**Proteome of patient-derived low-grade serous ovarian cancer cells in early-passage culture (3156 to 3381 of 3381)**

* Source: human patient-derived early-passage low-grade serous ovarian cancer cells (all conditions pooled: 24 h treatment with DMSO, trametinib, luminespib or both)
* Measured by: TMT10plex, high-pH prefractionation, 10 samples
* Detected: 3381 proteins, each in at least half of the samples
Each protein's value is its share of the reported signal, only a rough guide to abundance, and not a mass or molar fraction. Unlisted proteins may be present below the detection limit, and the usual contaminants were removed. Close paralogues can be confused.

| Symbol | Name | Share (ppm) | Seen in |
| --- | --- | --- | --- |
| ANKRD28 | Serine/threonine-protein phosphatase 6 regulatory ankyrin repeat subunit A | 5.5 | 10/10 |
| ABHD13 | Protein ABHD13 | 5.5 | 10/10 |
| OCIAD2 | OCIA domain-containing protein 2 | 5.5 | 10/10 |
| CD276 | CD276 antigen | 5.5 | 10/10 |
| NSUN5 | 28S rRNA (cytosine-C(5))-methyltransferase | 5.5 | 10/10 |
| SMAD5/SMAD3/SMAD1/… | Mothers against decapentaplegic homolog 5 | 5.5 | 10/10 |
| BCL2L13 | Bcl-2-like protein 13 | 5.4 | 10/10 |
| ACAD11 | Acyl-CoA dehydrogenase family member 11 | 5.4 | 10/10 |
| INPP1 | Inositol polyphosphate 1-phosphatase | 5.4 | 10/10 |
| MAPKAP1 | Target of rapamycin complex 2 subunit MAPKAP1 | 5.4 | 10/10 |
| GOSR1 | Golgi SNAP receptor complex member 1 | 5.4 | 10/10 |
| TBC1D4 | TBC1 domain family member 4 | 5.3 | 10/10 |
| DGKE | Diacylglycerol kinase epsilon | 5.3 | 10/10 |
| MADD | MAP kinase-activating death domain protein | 5.3 | 10/10 |
| FNTA | Protein farnesyltransferase/geranylgeranyltransferase type-1 subunit alpha | 5.3 | 10/10 |
| PASK | PAS domain-containing serine/threonine-protein kinase | 5.3 | 10/10 |
| ANKHD1 | Ankyrin repeat and KH domain-containing protein 1 | 5.3 | 10/10 |
| CCDC22 | Coiled-coil domain-containing protein 22 | 5.3 | 10/10 |
| VEZT | Vezatin | 5.2 | 10/10 |
| RPRD1B | Regulation of nuclear pre-mRNA domain-containing protein 1B | 5.2 | 10/10 |
| CPT2 | Carnitine O-palmitoyltransferase 2, mitochondrial | 5.2 | 10/10 |
| KCTD3 | BTB/POZ domain-containing protein KCTD3 | 5.2 | 10/10 |
| CARNMT1 | Carnosine N-methyltransferase | 5.2 | 10/10 |
| FBXO21 | F-box only protein 21 | 5.1 | 10/10 |
| UEVLD | Ubiquitin-conjugating enzyme E2 variant 3 | 5.1 | 10/10 |
| KIF18A | Kinesin-like protein KIF18A | 5.1 | 10/10 |
| ANTKMT | Adenine nucleotide translocase lysine N-methyltransferase | 5.1 | 10/10 |
| WNK1 | Serine/threonine-protein kinase WNK1 | 5 | 10/10 |
| ANXA11 | Annexin A11 | 5 | 10/10 |
| SPNS1 | Protein spinster homolog 1 | 5 | 10/10 |
| NCDN | Neurochondrin | 5 | 10/10 |
| SLC30A1 | Proton-coupled zinc antiporter SLC30A1 | 5 | 10/10 |
| ANKRD27 | Ankyrin repeat domain-containing protein 27 | 4.9 | 10/10 |
| P3H1 | Prolyl 3-hydroxylase 1 | 4.9 | 10/10 |
| DHX40 | Probable ATP-dependent RNA helicase DHX40 | 4.9 | 10/10 |
| DCP1A | mRNA-decapping enzyme 1A | 4.9 | 10/10 |
| MSMO1 | Methylsterol monooxygenase 1 | 4.9 | 10/10 |
| ATG5 | Autophagy protein 5 | 4.9 | 10/10 |
| ATP2B1 | Plasma membrane calcium-transporting ATPase 1 | 4.8 | 10/10 |
| MTBP | Mdm2-binding protein | 4.8 | 10/10 |
| ZYG11B | Protein zyg-11 homolog B | 4.8 | 10/10 |
| LSG1 | Large subunit GTPase 1 homolog | 4.8 | 10/10 |
| PI4KB | Phosphatidylinositol 4-kinase beta | 4.8 | 10/10 |
| INPP5F | Phosphatidylinositide phosphatase SAC2 | 4.8 | 10/10 |
| SH2D4A | SH2 domain-containing protein 4A | 4.8 | 10/10 |
| ARHGEF10L | Rho guanine nucleotide exchange factor 10-like protein | 4.8 | 10/10 |
| EHBP1 | EH domain-binding protein 1 | 4.7 | 10/10 |
| THG1L | Probable tRNA(His) guanylyltransferase | 4.7 | 10/10 |
| RBM6 | RNA-binding protein 6 | 4.7 | 10/10 |
| CCNL1 | Cyclin-L1 | 4.6 | 10/10 |
| GUF1 | Translation factor GUF1, mitochondrial | 4.6 | 10/10 |
| PIK3R2 | Phosphatidylinositol 3-kinase regulatory subunit beta | 4.6 | 10/10 |
| MAEA | E3 ubiquitin-protein transferase MAEA | 4.6 | 10/10 |
| GTPBP6 | Putative GTP-binding protein 6 | 4.6 | 10/10 |
| LIPA | Lysosomal acid lipase/cholesteryl ester hydrolase | 4.6 | 10/10 |
| CHD3 | Chromodomain-helicase-DNA-binding protein 3 | 4.6 | 10/10 |
| FHIP1A | FHF complex subunit HOOK-interacting protein 1A | 4.6 | 10/10 |
| DOCK4 | Dedicator of cytokinesis protein 4 | 4.5 | 10/10 |
| DCAF5 | DDB1- and CUL4-associated factor 5 | 4.5 | 10/10 |
| GTF3A | Transcription factor IIIA | 4.4 | 10/10 |
| MAN2A2 | Alpha-mannosidase 2x | 4.4 | 10/10 |
| FPGT | Fucose-1-phosphate guanylyltransferase | 4.4 | 10/10 |
| HSPA14 | Heat shock 70 kDa protein 14 | 4.4 | 10/10 |
| MAP3K6 | Mitogen-activated protein kinase kinase kinase 6 | 4.4 | 10/10 |
| EZH2 | Histone-lysine N-methyltransferase EZH2 | 4.3 | 10/10 |
| RBM15B | Putative RNA-binding protein 15B | 4.3 | 10/10 |
| RSRC1 | Serine/Arginine-related protein 53 | 4.3 | 10/10 |
| YIPF5 | Protein YIPF5 | 4.3 | 10/10 |
| HEXIM1 | Protein HEXIM1 | 4.2 | 10/10 |
| VIM | Vimentin | 4.2 | 10/10 |
| HSPA12B | Heat shock 70 kDa protein 12B | 4.2 | 10/10 |
| SYAP1 | Synapse-associated protein 1 | 4.2 | 10/10 |
| WDSUB1 | WD repeat, SAM and U-box domain-containing protein 1 | 4.2 | 10/10 |
| USP40 | Ubiquitin carboxyl-terminal hydrolase 40 | 4.1 | 10/10 |
| STK11IP | Serine/threonine-protein kinase 11-interacting protein | 4.1 | 10/10 |
| ERAL1 | GTPase Era, mitochondrial | 4.1 | 10/10 |
| RIN2 | Ras and Rab interactor 2 | 4.1 | 10/10 |
| NSD2 | Histone-lysine N-methyltransferase NSD2 | 4.1 | 10/10 |
| SLMAP | Sarcolemmal membrane-associated protein | 4.1 | 10/10 |
| UBR3 | E3 ubiquitin-protein ligase UBR3 | 4.1 | 10/10 |
| MIEF2 | Mitochondrial dynamics protein MID49 | 4 | 10/10 |
| LRRC47 | Leucine-rich repeat-containing protein 47 | 4 | 10/10 |
| HIBCH | 3-hydroxyisobutyryl-CoA hydrolase, mitochondrial | 4 | 10/10 |
| PPP1R37 | Protein phosphatase 1 regulatory subunit 37 | 4 | 10/10 |
| MMP14 | Matrix metalloproteinase-14 | 4 | 10/10 |
| GPATCH8 | G patch domain-containing protein 8 | 4 | 10/10 |
| UFM1 | Ubiquitin-fold modifier 1 | 4 | 10/10 |
| DDB2 | DNA damage-binding protein 2 | 3.9 | 10/10 |
| GLB1L2 | Beta-galactosidase-1-like protein 2 | 3.9 | 10/10 |
| SLC25A25 | Mitochondrial adenyl nucleotide antiporter SLC25A25 | 3.9 | 10/10 |
| HARS2 | Histidine--tRNA ligase, mitochondrial | 3.9 | 10/10 |
| HDAC6 | Protein deacetylase HDAC6 | 3.9 | 10/10 |
| TAF5 | Transcription initiation factor TFIID subunit 5 | 3.9 | 10/10 |
| BIRC3 | Baculoviral IAP repeat-containing protein 3 | 3.8 | 10/10 |
| PLEKHA5 | Pleckstrin homology domain-containing family A member 5 | 3.8 | 10/10 |
| ABCC4 | ATP-binding cassette sub-family C member 4 | 3.8 | 10/10 |
| OSBPL10 | Oxysterol-binding protein-related protein 10 | 3.8 | 10/10 |
| FARP1 | FERM, ARHGEF and pleckstrin domain-containing protein 1 | 3.8 | 10/10 |
| TTC7A | Tetratricopeptide repeat protein 7A | 3.7 | 10/10 |
| TNFAIP1 | BTB/POZ domain-containing adapter for CUL3-mediated RhoA degradation protein 2 | 3.7 | 10/10 |
| RPP14 | Ribonuclease P protein subunit p14 | 3.7 | 10/10 |
| HIP1 | Huntingtin-interacting protein 1 | 3.6 | 10/10 |
| KEAP1 | Kelch-like ECH-associated protein 1 | 3.6 | 10/10 |
| TMPO | Lamina-associated polypeptide 2, isoforms beta/gamma | 3.6 | 10/10 |
| GOLGA5 | Golgin subfamily A member 5 | 3.6 | 10/10 |
| REL | Proto-oncogene c-Rel | 3.6 | 10/10 |
| RAB42 | Ras-related protein Rab-42 | 3.6 | 10/10 |
| MAPKAPK2 | MAP kinase-activated protein kinase 2 | 3.6 | 10/10 |
| ANKRD13A | Ankyrin repeat domain-containing protein 13A | 3.5 | 10/10 |
| SMG9 | Nonsense-mediated mRNA decay factor SMG9 | 3.5 | 10/10 |
| ALDH5A1 | Succinate-semialdehyde dehydrogenase, mitochondrial | 3.5 | 10/10 |
| PHF3 | PHD finger protein 3 | 3.5 | 10/10 |
| TSC1 | Hamartin | 3.5 | 10/10 |
| NSMCE3 | Non-structural maintenance of chromosomes element 3 homolog | 3.4 | 10/10 |
| IQSEC1 | IQ motif and SEC7 domain-containing protein 1 | 3.4 | 10/10 |
| MARS2 | Methionine--tRNA ligase, mitochondrial | 3.4 | 10/10 |
| PUS1 | Pseudouridylate synthase 1 homolog | 3.4 | 10/10 |
| BAG5 | BAG family molecular chaperone regulator 5 | 3.3 | 10/10 |
| PUDP | Pseudouridine-5'-phosphatase | 3.3 | 10/10 |
| RPA2 | Replication protein A 32 kDa subunit | 3.3 | 10/10 |
| FEM1B | Protein fem-1 homolog B | 3.3 | 10/10 |
| CLCN3 | H(+)/Cl(-) exchange transporter 3 | 3.3 | 10/10 |
| MFSD6 | Major facilitator superfamily domain-containing protein 6 | 3.3 | 10/10 |
| DLG5 | Disks large homolog 5 | 3.3 | 10/10 |
| PAK4 | Serine/threonine-protein kinase PAK 4 | 3.3 | 10/10 |
| RALGPS2 | Ras-specific guanine nucleotide-releasing factor RalGPS2 | 3.3 | 10/10 |
| RBL1 | Retinoblastoma-like protein 1 | 3.2 | 10/10 |
| DDX60 | Probable ATP-dependent RNA helicase DDX60 | 3.2 | 10/10 |
| RASAL2 | Ras GTPase-activating protein nGAP | 3.2 | 10/10 |
| HGH1 | Protein HGH1 homolog | 3.1 | 10/10 |
| NEMF | Ribosome quality control complex subunit NEMF | 3.1 | 10/10 |
| MEN1 | Menin | 3.1 | 10/10 |
| ARMCX3 | Armadillo repeat-containing X-linked protein 3 | 3.1 | 10/10 |
| PML | Protein PML | 3.1 | 10/10 |
| RPF1 | Ribosome production factor 1 | 3.1 | 10/10 |
| RBPJ | Recombining binding protein suppressor of hairless | 3 | 10/10 |
| LPIN3 | Phosphatidate phosphatase LPIN3 | 3 | 10/10 |
| SDAD1 | Protein SDA1 homolog | 3 | 10/10 |
| MED16 | Mediator of RNA polymerase II transcription subunit 16 | 3 | 10/10 |
| PEX13 | Peroxisomal membrane protein PEX13 | 2.9 | 10/10 |
| LARP7 | La-related protein 7 | 2.9 | 10/10 |
| FAM83G | Protein FAM83G | 2.9 | 10/10 |
| PCBD1 | Pterin-4-alpha-carbinolamine dehydratase | 2.9 | 10/10 |
| EEF1AKMT1 | EEF1A lysine methyltransferase 1 | 2.9 | 10/10 |
| RAD54B | DNA repair and recombination protein RAD54B | 2.9 | 10/10 |
| DUS2 | tRNA-dihydrouridine(20) synthase [NAD(P)+]-like | 2.9 | 10/10 |
| QPCTL | Glutaminyl-peptide cyclotransferase-like protein | 2.8 | 10/10 |
| CMIP | C-Maf-inducing protein | 2.8 | 10/10 |
| TMOD1 | Tropomodulin-1 | 2.8 | 10/10 |
| FAM83D | Protein FAM83D | 2.7 | 10/10 |
| ARHGAP17 | Rho GTPase-activating protein 17 | 2.7 | 10/10 |
| RAPGEF2 | Rap guanine nucleotide exchange factor 2 | 2.7 | 10/10 |
| CTU2 | Cytoplasmic tRNA 2-thiolation protein 2 | 2.7 | 10/10 |
| GOSR2 | Golgi SNAP receptor complex member 2 | 2.6 | 10/10 |
| CUX1 | Protein CASP | 2.6 | 10/10 |
| MSTO1 | Protein misato homolog 1 | 2.6 | 10/10 |
| GPAA1 | GPI-anchor transamidase component GPAA1 | 2.6 | 10/10 |
| RPUSD4 | Pseudouridylate synthase RPUSD4, mitochondrial | 2.5 | 10/10 |
| CDC5L | Cell division cycle 5-like protein | 2.5 | 10/10 |
| SPG11 | Spatacsin | 2.5 | 10/10 |
| CPVL | Probable serine carboxypeptidase CPVL | 2.5 | 10/10 |
| QSOX1 | Sulfhydryl oxidase 1 | 2.4 | 10/10 |
| CDK13 | Cyclin-dependent kinase 13 | 2.4 | 10/10 |
| PAFAH2 | Platelet-activating factor acetylhydrolase 2, cytoplasmic | 2.4 | 10/10 |
| RFK | Riboflavin kinase | 2.4 | 10/10 |
| TRIM33 | E3 ubiquitin-protein ligase TRIM33 | 2.3 | 10/10 |
| TMPRSS4 | Transmembrane protease serine 4 | 2.3 | 10/10 |
| LIMK2 | LIM domain kinase 2 | 2.3 | 10/10 |
| GATB | Glutamyl-tRNA(Gln) amidotransferase subunit B, mitochondrial | 2.2 | 10/10 |
| KIFC1 | Kinesin-like protein KIFC1 | 2.2 | 10/10 |
| WDR7 | WD repeat-containing protein 7 | 2.2 | 10/10 |
| DENND10/DENND10P1 | DENN domain-containing protein 10 | 2.2 | 10/10 |
| EEF2K | Eukaryotic elongation factor 2 kinase | 2.2 | 10/10 |
| DYSF | Dysferlin | 2.1 | 10/10 |
| FANCA | Fanconi anemia group A protein | 2 | 10/10 |
| CAMK1 | Calcium/calmodulin-dependent protein kinase type 1 | 1.9 | 10/10 |
| CPPED1 | Serine/threonine-protein phosphatase CPPED1 | 1.9 | 10/10 |
| RETREG3 | Reticulophagy regulator 3 | 1.9 | 10/10 |
| RAP2C | Ras-related protein Rap-2c | 1.8 | 10/10 |
| HERC1 | Probable E3 ubiquitin-protein ligase HERC1 | 1.8 | 10/10 |
| AGTPBP1 | Cytosolic carboxypeptidase 1 | 1.8 | 10/10 |
| TEFM | Transcription elongation factor, mitochondrial | 1.7 | 10/10 |
| IRS2 | Insulin receptor substrate 2 | 1.7 | 10/10 |
| PARP12 | Protein mono-ADP-ribosyltransferase PARP12 | 1.7 | 10/10 |
| FARS2 | Phenylalanine--tRNA ligase, mitochondrial | 1.7 | 10/10 |
| SCYL3 | Protein-associating with the carboxyl-terminal domain of ezrin | 1.7 | 10/10 |
| KIF1C | Kinesin-like protein KIF1C | 1.6 | 10/10 |
| INCENP | Inner centromere protein | 1.6 | 10/10 |
| WDR81 | WD repeat-containing protein 81 | 1.5 | 10/10 |
| PPP6R2 | Serine/threonine-protein phosphatase 6 regulatory subunit 2 | 1.5 | 10/10 |
| PIP5K1A/PIPSL | Phosphatidylinositol 4-phosphate 5-kinase type-1 alpha | 1.5 | 10/10 |
| CAMSAP3 | Calmodulin-regulated spectrin-associated protein 3 | 1.4 | 10/10 |
| EOGT | EGF domain-specific O-linked N-acetylglucosamine transferase | 1.4 | 10/10 |
| LLGL1 | Lethal(2) giant larvae protein homolog 1 | 1.4 | 10/10 |
| LAMC2 | Laminin subunit gamma-2 | 1.4 | 10/10 |
| PITPNA | Phosphatidylinositol transfer protein alpha isoform | 1.4 | 10/10 |
| RABGAP1L | Rab GTPase-activating protein 1-like | 1.4 | 10/10 |
| GGA2 | ADP-ribosylation factor-binding protein GGA2 | 1.4 | 10/10 |
| PIGR | Polymeric immunoglobulin receptor | 1.3 | 10/10 |
| RAB4A | Ras-related protein Rab-4A | 1.2 | 10/10 |
| H3C1/H3-4/H3-5 | Histone H3.1 | 1.2 | 10/10 |
| CDK17 | Cyclin-dependent kinase 17 | 1.1 | 10/10 |
| USP32 | Ubiquitin carboxyl-terminal hydrolase 32 | 1.1 | 10/10 |
| SRGAP1/SRGAP3 | SLIT-ROBO Rho GTPase-activating protein 1 | 1.1 | 10/10 |
| KDM1B | Lysine-specific histone demethylase 2 | 1 | 10/10 |
| GGA1 | ADP-ribosylation factor-binding protein GGA1 | 0.99 | 10/10 |
| CDK7 | Cyclin-dependent kinase 7 | 0.93 | 10/10 |
| KIF4A/KIF4B | Chromosome-associated kinesin KIF4A | 0.85 | 10/10 |
| PLXNA1/PLXNA4 | Plexin-A1 | 0.83 | 10/10 |
| SCYL2 | SCY1-like protein 2 | 0.8 | 10/10 |
| SKP1 | S-phase kinase-associated protein 1 | 0.79 | 10/10 |
| CARD6 | Caspase recruitment domain-containing protein 6 | 0.75 | 10/10 |
| IFT172 | Intraflagellar transport protein 172 homolog | 0.65 | 10/10 |
| GPN1 | GPN-loop GTPase 1 | 0.63 | 10/10 |
| ARID2 | AT-rich interactive domain-containing protein 2 | 0.63 | 10/10 |
| TRNT1 | CCA tRNA nucleotidyltransferase 1, mitochondrial | 0.61 | 10/10 |
| ADD1 | Alpha-adducin | 0.5 | 10/10 |
| SCO1 | Protein SCO1 homolog, mitochondrial | 0.45 | 8/10 |
| PIGO | GPI ethanolamine phosphate transferase 3, catalytic subunit | 0.45 | 10/10 |
| EPS8L1 | Epidermal growth factor receptor kinase substrate 8-like protein 1 | 0.42 | 10/10 |
| PHKA1 | Phosphorylase b kinase regulatory subunit alpha, skeletal muscle isoform | 0.42 | 10/10 |
| DHX34 | Probable ATP-dependent RNA helicase DHX34 | 0.33 | 8/10 |
| TEAD1/TEAD4/TEAD3/… | Transcriptional enhancer factor TEF-1 | 0.26 | 7/10 |
| QRSL1 | Glutamyl-tRNA(Gln) amidotransferase subunit A, mitochondrial | 0.14 | 5/10 |
| DROSHA | Ribonuclease 3 | 0.11 | 5/10 |
| FCHO2 | F-BAR domain only protein 2 | 0.094 | 5/10 |